**CELF1 CUGBP Elav-like family member 1, Gallus gallus [Q5F3T7]**

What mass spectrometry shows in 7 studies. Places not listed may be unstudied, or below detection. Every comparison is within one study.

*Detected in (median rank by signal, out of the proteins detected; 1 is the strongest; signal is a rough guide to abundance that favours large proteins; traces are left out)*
chondrogenic micromass culture	#930 of 5900 (1 study)
bursa of Fabricius (Gallus gallus with Reticuloendotheliosis virus)	#2200 of 5600 (1 study)
DT40 cells	#2800 of 5100 (2 studies, 2600 to 2900)
brain	#3200 of 6300 (1 study)
liver	#3500 of 5300 (1 study)

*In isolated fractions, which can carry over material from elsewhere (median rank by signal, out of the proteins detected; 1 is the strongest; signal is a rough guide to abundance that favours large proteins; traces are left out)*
DT40 cells, chromatin	#1000 of 4200 (1 study)

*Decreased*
chondrogenic micromass cultures from chicken embryonic limb bud chondroprogenitor cells | day 15 vs day 1 of chondrogenic culture | 2x (n=3)
chondrogenic micromass cultures from chicken embryonic limb bud chondroprogenitor cells | day 6 vs day 1 of chondrogenic culture | 1.7x (n=3)

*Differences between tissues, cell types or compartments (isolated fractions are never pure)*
Gallus gallus embryo cells | migrasomes (collagen) vs cell body | 1.7x lower (n=3)
Gallus gallus embryo cells | migrasomes (trypsin) vs cell body | 1.7x lower (n=2)